ADGRG6 Uncharacterized protein, Gallus gallus

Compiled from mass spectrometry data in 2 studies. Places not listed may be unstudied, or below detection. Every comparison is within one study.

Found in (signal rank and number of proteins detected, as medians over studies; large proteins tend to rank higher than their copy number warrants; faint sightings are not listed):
- chondrogenic micromass culture	no. 2600 of 5900 (1 study)

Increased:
- day 6 vs day 1 of chondrogenic culture [chondrogenic micromass cultures from chicken embryonic limb bud chondroprogenitor cells]: 1.7-fold (n=3)

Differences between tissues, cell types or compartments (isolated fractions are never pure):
- migrasomes (collagen) vs cell body [Gallus gallus embryo cells]: 2.5-fold higher (n=3)